Proteins co-purified by anti-GluA2/3 from hippocampal crude synaptosomes of Gria1 knockout and wild-type mice

AMPA receptors in the hippocampus are mostly GluA1/2 and GluA2/3 heterotetramers. Here an antibody recognising GluA2 and GluA3 was used to immunopurify receptor complexes from detergent-solubilised crude synaptosomes of mouse hippocampus. Without GluA1 (Gria1 knockout), this pull-down captures mainly GluA2/3 receptors, so its comparison with wild type shows which associated proteins depend on GluA1-containing receptors.

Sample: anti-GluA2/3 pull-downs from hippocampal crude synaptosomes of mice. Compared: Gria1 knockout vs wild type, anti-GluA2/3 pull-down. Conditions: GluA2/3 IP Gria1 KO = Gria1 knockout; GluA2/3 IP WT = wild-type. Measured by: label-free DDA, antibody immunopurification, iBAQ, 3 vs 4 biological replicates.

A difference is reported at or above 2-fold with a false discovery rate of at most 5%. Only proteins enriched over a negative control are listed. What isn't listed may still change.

Of 59 proteins tested, none was higher and 4 lower in “GluA2/3 IP Gria1 KO” than in “GluA2/3 IP WT”.

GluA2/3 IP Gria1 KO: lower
Voltage-dependent calcium channel gamma-8 subunit (Cacng8)	23-fold, 2/2 agree, q=0.004
Sodium/potassium-transporting ATPase subunit alpha-3 (Atp1a3)	6.8-fold, 3/3 agree, q=0.006

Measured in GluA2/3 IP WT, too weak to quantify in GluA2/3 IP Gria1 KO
Proline-rich transmembrane protein 1 (Prrt1)	4/4 replicates
Glutamate receptor (Gria1)	4/4 replicates

The proteins lower in the knockout pull-down include GluA1 itself, TARP-γ8 (Cacng8) and SynDIG4 (Prrt1), auxiliary proteins that associate preferentially with GluA1/2 receptors, as well as the Na+/K+-ATPase alpha-3 subunit (Atp1a3). SynDIG4 was not detected in the knockout pull-down.